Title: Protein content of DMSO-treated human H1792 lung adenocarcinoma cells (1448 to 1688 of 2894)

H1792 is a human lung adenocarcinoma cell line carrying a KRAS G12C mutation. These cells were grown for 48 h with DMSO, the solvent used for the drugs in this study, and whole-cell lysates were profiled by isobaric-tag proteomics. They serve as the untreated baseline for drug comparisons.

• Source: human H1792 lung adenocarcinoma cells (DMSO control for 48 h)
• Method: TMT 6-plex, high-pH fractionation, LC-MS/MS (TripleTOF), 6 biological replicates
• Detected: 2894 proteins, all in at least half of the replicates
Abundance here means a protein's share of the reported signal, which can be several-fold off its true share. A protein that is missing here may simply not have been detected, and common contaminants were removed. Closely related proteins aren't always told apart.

• LMAN1 (Protein ERGIC-53) | 54 ppm
• FOXK1 (Forkhead box protein K1) | 54 ppm
• PITRM1 (Presequence protease, mitochondrial) | 54 ppm
• DAZAP1 (DAZ-associated protein 1) | 54 ppm
• ANKHD1 (Ankyrin repeat and KH domain-containing protein 1) | 54 ppm
• UCHL3 (Ubiquitin carboxyl-terminal hydrolase isozyme L3) | 54 ppm
• SEPTIN10 (Septin-10) | 54 ppm
• RPP30 (Ribonuclease P protein subunit p30) | 54 ppm
• UTP18 (U3 small nucleolar RNA-associated protein 18 homolog) | 53 ppm
• SDF2L1 (Stromal cell-derived factor 2-like protein 1) | 53 ppm
• DAB2 (Disabled homolog 2) | 53 ppm
• PRPSAP1 (Phosphoribosyl pyrophosphate synthase-associated protein 1) | 53 ppm
• UTP4 (U3 small nucleolar RNA-associated protein 4 homolog) | 53 ppm
• EIF3K (Eukaryotic translation initiation factor 3 subunit K) | 53 ppm
• XAB2 (Pre-mRNA-splicing factor SYF1) | 53 ppm
• MACROH2A1 (Core histone macro-H2A.1) | 53 ppm
• TIMM50 (Mitochondrial import inner membrane translocase subunit TIM50) | 53 ppm
• SPATS2L (SPATS2-like protein) | 53 ppm
• ERAP1 (Endoplasmic reticulum aminopeptidase 1) | 53 ppm
• TFG (Protein TFG) | 53 ppm
• BCAP31 (B-cell receptor-associated protein 31) | 53 ppm
• CHERP (Calcium homeostasis endoplasmic reticulum protein) | 53 ppm
• SPAG9 (C-Jun-amino-terminal kinase-interacting protein 4) | 53 ppm
• HERC4 (Probable E3 ubiquitin-protein ligase HERC4) | 52 ppm
• MYOF (Myoferlin) | 52 ppm
• NHERF1 (Na(+)/H(+) exchange regulatory cofactor NHE-RF1) | 52 ppm
• CBR3 (Carbonyl reductase [NADPH] 3) | 52 ppm, seen in 4 of 6
• SDHB (Succinate dehydrogenase [ubiquinone] iron-sulfur subunit, mitochondrial) | 52 ppm
• ARPC5L (Actin-related protein 2/3 complex subunit 5-like protein) | 52 ppm
• H1-4 (Histone H1.4) | 52 ppm
• ARL1 (ADP-ribosylation factor-like protein 1) | 52 ppm
• GRWD1 (Glutamate-rich WD repeat-containing protein 1) | 52 ppm
• UFL1 (E3 UFM1-protein ligase 1) | 52 ppm
• LPXN (Leupaxin) | 52 ppm
• CTSL (Procathepsin L) | 51 ppm
• NUP107 (Nuclear pore complex protein Nup107) | 51 ppm
• DDOST (Dolichyl-diphosphooligosaccharide--protein glycosyltransferase 48 kDa subunit) | 51 ppm
• RRM1 (Ribonucleoside-diphosphate reductase large subunit) | 51 ppm
• UQCRC2 (Cytochrome b-c1 complex subunit 2, mitochondrial) | 51 ppm
• HSPBP1 (Hsp70-binding protein 1) | 51 ppm
• ANKFY1 (Rabankyrin-5) | 51 ppm
• PCID2 (PCI domain-containing protein 2) | 51 ppm
• PPIE (Peptidyl-prolyl cis-trans isomerase E) | 51 ppm
• DBN1 (Drebrin) | 51 ppm
• NPM3 (Nucleoplasmin-3) | 51 ppm
• RAE1 (mRNA export factor RAE1) | 51 ppm
• CSRP2 (Cysteine and glycine-rich protein 2) | 51 ppm
• PPP1R14B (Protein phosphatase 1 regulatory subunit 14B) | 50 ppm
• SRSF5 (Serine/arginine-rich splicing factor 5) | 50 ppm
• RAC1/RAC3 (Ras-related C3 botulinum toxin substrate 1) | 50 ppm
• DDAH1 (N(G),N(G)-dimethylarginine dimethylaminohydrolase 1) | 50 ppm
• PSME3 (Proteasome activator complex subunit 3) | 50 ppm
• PRPF31 (U4/U6 small nuclear ribonucleoprotein Prp31) | 50 ppm
• MEPCE (7SK snRNA methylphosphate capping enzyme) | 50 ppm
• EHD2 (EH domain-containing protein 2) | 50 ppm
• GPX4 (Phospholipid hydroperoxide glutathione peroxidase GPX4) | 50 ppm
• SPTBN2 (Spectrin beta chain, non-erythrocytic 2) | 50 ppm
• OTUD6B (Deubiquitinase OTUD6B) | 50 ppm
• IMPA1 (Inositol monophosphatase 1) | 50 ppm
• TRAPPC4 (Trafficking protein particle complex subunit 4) | 50 ppm
• FHL3 (Four and a half LIM domains protein 3) | 50 ppm
• AGL (Glycogen debranching enzyme) | 50 ppm
• PDCD11 (Protein RRP5 homolog) | 50 ppm
• YTHDF3 (YTH domain-containing family protein 3) | 50 ppm
• EIF2B2 (Translation initiation factor eIF2B subunit beta) | 50 ppm
• RTCA (RNA 3'-terminal phosphate cyclase) | 49 ppm
• SCAF1 (Splicing factor, arginine/serine-rich 19) | 49 ppm
• NUCB1 (Nucleobindin-1) | 49 ppm
• WDR77 (Methylosome protein WDR77) | 49 ppm
• IPO11 (Importin-11) | 48 ppm
• RBM12B (RNA-binding protein 12B) | 48 ppm
• PWP2 (Periodic tryptophan protein 2 homolog) | 48 ppm
• PRCC (Proline-rich protein PRCC) | 48 ppm
• NHP2 (H/ACA ribonucleoprotein complex subunit 2) | 48 ppm
• CSNK1A1 (Casein kinase I isoform alpha) | 48 ppm
• SEC16A (Protein transport protein Sec16A) | 48 ppm
• PM20D2 (Xaa-Arg dipeptidase) | 48 ppm
• DNPEP (Aspartyl aminopeptidase) | 48 ppm
• RRAGA/RRAGB (Ras-related GTP-binding protein A) | 47 ppm
• ZC3H4 (Zinc finger CCCH domain-containing protein 4) | 47 ppm
• CSK (Tyrosine-protein kinase CSK) | 47 ppm
• CWC15 (Spliceosome-associated protein CWC15 homolog) | 47 ppm
• NOL10 (Nucleolar protein 10) | 47 ppm
• ARHGAP5 (Rho GTPase-activating protein 5) | 47 ppm
• POLR2L (DNA-directed RNA polymerases I, II, and III subunit RPABC5) | 47 ppm
• ACSL4 (Long-chain-fatty-acid--CoA ligase 4) | 47 ppm
• DCAF13 (DDB1- and CUL4-associated factor 13) | 47 ppm
• POFUT1 (GDP-fucose protein O-fucosyltransferase 1) | 47 ppm
• SNX2 (Sorting nexin-2) | 47 ppm
• MMS19 (MMS19 nucleotide excision repair protein homolog) | 47 ppm
• LYPLA2 (Acyl-protein thioesterase 2) | 47 ppm
• TNS3 (Tensin-3) | 47 ppm
• RNF181 (E3 ubiquitin-protein ligase RNF181) | 47 ppm
• RBBP4 (Histone-binding protein RBBP4) | 47 ppm
• STOML2 (Stomatin-like protein 2, mitochondrial) | 47 ppm
• RBBP6 (E3 ubiquitin-protein ligase RBBP6) | 47 ppm
• TXLNG (Gamma-taxilin) | 47 ppm
• CHAMP1 (Chromosome alignment-maintaining phosphoprotein 1) | 46 ppm
• GPD1L (Glycerol-3-phosphate dehydrogenase 1-like protein) | 46 ppm
• PQBP1 (Polyglutamine-binding protein 1) | 46 ppm
• CD2AP (CD2-associated protein) | 46 ppm
• PTPN12 (Tyrosine-protein phosphatase non-receptor type 12) | 46 ppm
• GOLGA4 (Golgin subfamily A member 4) | 46 ppm
• IREB2 (Iron-responsive element-binding protein 2) | 46 ppm, seen in 4 of 6
• FAM136A (Protein FAM136A) | 46 ppm
• AK4 (Adenylate kinase 4, mitochondrial) | 46 ppm
• DHPS (Deoxyhypusine synthase) | 46 ppm
• OGA (Protein O-GlcNAcase) | 46 ppm
• PITHD1 (PITH domain-containing protein 1) | 46 ppm
• ABCF1 (ATP-binding cassette sub-family F member 1) | 45 ppm
• RIDA (2-iminobutanoate/2-iminopropanoate deaminase) | 45 ppm
• RAB2A/RAB2B (Ras-related protein Rab-2A) | 45 ppm
• PNPO (Pyridoxine-5'-phosphate oxidase) | 45 ppm
• PALLD (Palladin) | 45 ppm
• MRPS7 (Small ribosomal subunit protein uS7m) | 45 ppm
• PDCD4 (Programmed cell death protein 4) | 45 ppm
• GOPC (Golgi-associated PDZ and coiled-coil motif-containing protein) | 45 ppm
• PSMG2 (Proteasome assembly chaperone 2) | 45 ppm
• RAP1GDS1 (Rap1 GTPase-GDP dissociation stimulator 1) | 45 ppm
• MCCC2 (Methylcrotonoyl-CoA carboxylase beta chain, mitochondrial) | 45 ppm
• COLGALT1 (Procollagen galactosyltransferase 1) | 45 ppm
• CUL4B (Cullin-4B) | 45 ppm
• NAA35 (N-alpha-acetyltransferase 35, NatC auxiliary subunit) | 45 ppm
• AP2A2 (AP-2 complex subunit alpha-2) | 44 ppm
• CSTF3 (Cleavage stimulation factor subunit 3) | 44 ppm
• GTF2F2 (General transcription factor IIF subunit 2) | 44 ppm
• NIT2 (Omega-amidase NIT2) | 44 ppm
• HMBS (Porphobilinogen deaminase) | 44 ppm
• CCNK (Cyclin-K) | 44 ppm, seen in 4 of 6
• RAB10 (Ras-related protein Rab-10) | 44 ppm
• PML (Protein PML) | 44 ppm
• MRPS23 (Small ribosomal subunit protein mS23) | 44 ppm
• RBM27 (RNA-binding protein 27) | 44 ppm
• HEBP2 (Heme-binding protein 2) | 44 ppm
• PRPF3 (U4/U6 small nuclear ribonucleoprotein Prp3) | 43 ppm
• PLOD3 (Multifunctional procollagen lysine hydroxylase and glycosyltransferase LH3) | 43 ppm
• CHMP4A (Charged multivesicular body protein 4a) | 43 ppm
• ABCF3 (ATP-binding cassette sub-family F member 3) | 43 ppm
• ABHD10 (Palmitoyl-protein thioesterase ABHD10, mitochondrial) | 43 ppm
• USP47 (Ubiquitin carboxyl-terminal hydrolase 47) | 43 ppm
• IMP3 (U3 small nucleolar ribonucleoprotein protein IMP3) | 43 ppm
• HMGN5 (High mobility group nucleosome-binding domain-containing protein 5) | 43 ppm
• BIN1 (Myc box-dependent-interacting protein 1) | 43 ppm
• RAB3GAP2 (Rab3 GTPase-activating protein non-catalytic subunit) | 43 ppm
• PDZD11 (PDZ domain-containing protein 11) | 43 ppm
• POLR1C (DNA-directed RNA polymerases I and III subunit RPAC1) | 43 ppm
• SLIRP (SRA stem-loop-interacting RNA-binding protein, mitochondrial) | 43 ppm
• MPHOSPH10 (U3 small nucleolar ribonucleoprotein protein MPP10) | 42 ppm, seen in 4 of 6
• HDHD2 (Haloacid dehalogenase-like hydrolase domain-containing protein 2) | 42 ppm
• TM9SF3 (Transmembrane 9 superfamily member 3) | 42 ppm
• DHX16 (Pre-mRNA-splicing factor ATP-dependent RNA helicase DHX16) | 42 ppm
• NUB1 (NEDD8 ultimate buster 1) | 42 ppm
• RPLP1 (Large ribosomal subunit protein P1) | 42 ppm
• TTN (Titin) | 42 ppm, seen in 4 of 6
• CRYZL1 (Quinone oxidoreductase-like protein 1) | 42 ppm
• LARP4 (La-related protein 4) | 42 ppm
• PPP6R3 (Serine/threonine-protein phosphatase 6 regulatory subunit 3) | 42 ppm
• C2orf49 (Ashwin) | 42 ppm
• GPD2 (Glycerol-3-phosphate dehydrogenase, mitochondrial) | 42 ppm
• HDHD5 (Haloacid dehalogenase-like hydrolase domain-containing 5) | 42 ppm
• NDUFAF2 (NADH dehydrogenase [ubiquinone] 1 alpha subcomplex assembly factor 2) | 42 ppm
• MTPN (Myotrophin) | 42 ppm
• VAPA (Vesicle-associated membrane protein-associated protein A) | 42 ppm
• CTDP1 (RNA polymerase II subunit A C-terminal domain phosphatase) | 42 ppm
• COL7A1 (Collagen alpha-1(VII) chain) | 42 ppm
• FIP1L1 (Pre-mRNA 3'-end-processing factor FIP1) | 42 ppm
• L3HYPDH (Trans-3-hydroxy-L-proline dehydratase) | 42 ppm
• CDK2AP1/CDK2AP2 (Cyclin-dependent kinase 2-associated protein 1) | 42 ppm
• ACAA1 (3-ketoacyl-CoA thiolase, peroxisomal) | 42 ppm
• UBE2L6 (Ubiquitin/ISG15-conjugating enzyme E2 L6) | 41 ppm
• LSM7 (U6 snRNA-associated Sm-like protein LSm7) | 41 ppm
• TSG101 (Tumor susceptibility gene 101 protein) | 41 ppm
• TKFC (Triokinase/FMN cyclase) | 41 ppm
• TNPO3 (Transportin-3) | 41 ppm
• SMYD5 (Protein-lysine N-trimethyltransferase SMYD5) | 41 ppm
• AFG2B (ATPase family gene 2 protein homolog B) | 41 ppm
• GTF2E1 (General transcription factor IIE subunit 1) | 41 ppm
• SEC23IP (SEC23-interacting protein) | 41 ppm
• ARHGAP35 (Rho GTPase-activating protein 35) | 41 ppm
• ATE1 (Arginyl-tRNA--protein transferase 1) | 41 ppm
• TRAPPC3 (Trafficking protein particle complex subunit 3) | 41 ppm
• MON2 (Protein MON2 homolog) | 41 ppm
• STAU1 (Double-stranded RNA-binding protein Staufen homolog 1) | 40 ppm
• RABL6 (Rab-like protein 6) | 40 ppm
• MRPS17 (Small ribosomal subunit protein uS17m) | 40 ppm
• RRAD (GTP-binding protein RAD) | 40 ppm
• OPTN (Optineurin) | 40 ppm
• GALK1 (Galactokinase) | 40 ppm
• NPLOC4 (Nuclear protein localization protein 4 homolog) | 40 ppm
• RAB6A/RAB6B (Ras-related protein Rab-6A) | 40 ppm
• CPSF3 (Cleavage and polyadenylation specificity factor subunit 3) | 40 ppm
• ZC3H11A/ZC3H11B (Zinc finger CCCH domain-containing protein 11A) | 40 ppm, seen in 4 of 6
• PPP2R5E (Serine/threonine-protein phosphatase 2A 56 kDa regulatory subunit epsilon isoform) | 40 ppm
• EXOC5 (Exocyst complex component 5) | 40 ppm
• MRPS9 (Small ribosomal subunit protein uS9m) | 40 ppm
• UBE3A (Ubiquitin-protein ligase E3A) | 40 ppm
• MVD (Diphosphomevalonate decarboxylase) | 40 ppm, seen in 4 of 6
• NDUFA2 (NADH dehydrogenase [ubiquinone] 1 alpha subcomplex subunit 2) | 40 ppm
• GTF3C4 (General transcription factor 3C polypeptide 4) | 39 ppm
• ZNF860/ZKSCAN7 (Zinc finger protein 860) | 39 ppm, seen in 4 of 6
• XPO7 (Exportin-7) | 39 ppm
• ALDOC (Fructose-bisphosphate aldolase C) | 39 ppm
• RNPS1 (RNA-binding protein with serine-rich domain 1) | 39 ppm
• TP53I3 (Quinone oxidoreductase PIG3) | 39 ppm
• TP53BP1 (TP53-binding protein 1) | 39 ppm
• BYSL (Bystin) | 39 ppm
• RAB14 (Ras-related protein Rab-14) | 39 ppm
• COPE (Coatomer subunit epsilon) | 39 ppm
• MRPL13 (Large ribosomal subunit protein uL13m) | 39 ppm
• AARSD1 (Alanyl-tRNA editing protein Aarsd1) | 39 ppm
• CLNS1A (Methylosome subunit pICln) | 39 ppm
• TERF2IP (Telomeric repeat-binding factor 2-interacting protein 1) | 39 ppm
• BID (BH3-interacting domain death agonist) | 39 ppm
• NDUFA6 (NADH dehydrogenase [ubiquinone] 1 alpha subcomplex subunit 6) | 39 ppm
• ASCC3 (Activating signal cointegrator 1 complex subunit 3) | 39 ppm
• PARP4 (Protein mono-ADP-ribosyltransferase PARP4) | 39 ppm
• ZC3H18 (Zinc finger CCCH domain-containing protein 18) | 39 ppm
• ANAPC5 (Anaphase-promoting complex subunit 5) | 39 ppm
• PGM2 (Phosphopentomutase) | 38 ppm
• STAT3 (Signal transducer and activator of transcription 3) | 38 ppm
• CCDC50 (Coiled-coil domain-containing protein 50) | 38 ppm
• TXLNA (Alpha-taxilin) | 38 ppm
• PPP1R14A (Protein phosphatase 1 regulatory subunit 14A) | 38 ppm, seen in 4 of 6
• CYRIB (CYFIP-related Rac1 interactor B) | 38 ppm
• BCAT2 (Branched-chain-amino-acid aminotransferase, mitochondrial) | 38 ppm
• RPLP2 (Large ribosomal subunit protein P2) | 38 ppm
• LAS1L (Ribosomal biogenesis protein LAS1L) | 38 ppm
• CHMP5 (Charged multivesicular body protein 5) | 38 ppm
• MARCKSL1 (MARCKS-related protein) | 38 ppm
• ARGLU1 (Arginine and glutamate-rich protein 1) | 38 ppm
• STK39 (STE20/SPS1-related proline-alanine-rich protein kinase) | 38 ppm
• SART3 (Spliceosome associated factor 3, U4/U6 recycling protein) | 38 ppm
• VPS51 (Vacuolar protein sorting-associated protein 51 homolog) | 38 ppm
• MAPRE3 (Microtubule-associated protein RP/EB family member 3) | 38 ppm, seen in 4 of 6
• NUP214 (Nuclear pore complex protein Nup214) | 38 ppm
• NUP133 (Nuclear pore complex protein Nup133) | 38 ppm
• ATP6V1G1 (V-type proton ATPase subunit G 1) | 38 ppm
• ARF5 (ADP-ribosylation factor 5) | 37 ppm
• HGS (Hepatocyte growth factor-regulated tyrosine kinase substrate) | 37 ppm
• SRSF4 (Serine/arginine-rich splicing factor 4) | 37 ppm
• GMDS (GDP-mannose 4,6 dehydratase) | 37 ppm, seen in 4 of 6